TG 18:1_22:6_24:0

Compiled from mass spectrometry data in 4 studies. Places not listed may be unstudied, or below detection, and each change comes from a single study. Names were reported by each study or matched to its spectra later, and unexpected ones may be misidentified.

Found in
  liver (Mus musculus) | 1 study
  blood plasma (Mus musculus) | 1 study
  mPDAC1 cells (Mus musculus) | 1 study
  pancreatic cancer cells (Mus musculus) | 1 study

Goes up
  pansteatitis vs healthy, in males — adipose tissue of wild-caught male Mozambique tilapia from Loskop Dam — 1.9× (n=9)

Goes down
  lipid-depleted vs lipid-replete serum, in TIFM — KrasG12D; Trp53-null mouse pancreatic ductal adenocarcinoma cells (mPDAC1) cultured in TIFM — 12× (n=3)
  lipid-depleted vs lipid-replete serum, in TIFM + arginine — KrasG12D; Trp53-null mouse pancreatic ductal adenocarcinoma cells (mPDAC1) cultured in TIFM supplemented with 1.149 mM arginine — 6.5× (n=3)
  arginine supplementation (1.149 mM) vs none, in TIFM with lipid-replete serum — KrasG12D; Trp53-null mouse pancreatic ductal adenocarcinoma cells (mPDAC1) cultured in TIFM supplemented with 1.149 mM arginine vs KrasG12D; Trp53-null mouse pancreatic ductal adenocarcinoma cells (mPDAC1) cultured in TIFM — 7.9× (n=3)